## Taf12 – Transcription initiation factor TFIID subunit 12, Drosophila melanogaster

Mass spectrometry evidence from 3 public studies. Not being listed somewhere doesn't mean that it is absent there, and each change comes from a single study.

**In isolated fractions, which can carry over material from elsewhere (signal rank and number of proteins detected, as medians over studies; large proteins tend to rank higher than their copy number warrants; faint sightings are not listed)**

- embryo, nucleus [rank 700 of 3600 (1 study)]

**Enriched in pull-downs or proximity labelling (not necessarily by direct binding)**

- anti-protein A pull-downs from cryo-milled Drosophila melanogaster embryos | NTAP-Ph pull-down vs mock pull-down | quantified only in NTAP-Ph (n=3)
- nuclear extracts of Drosophila S2 cells | hangover-FLAG anti-FLAG IP vs untagged control anti-FLAG IP | 5.6x (n=3)
- nuclear extracts of Drosophila S2 cells | hangover-GFP anti-GFP IP vs untagged control anti-GFP IP | 4.6x (n=3)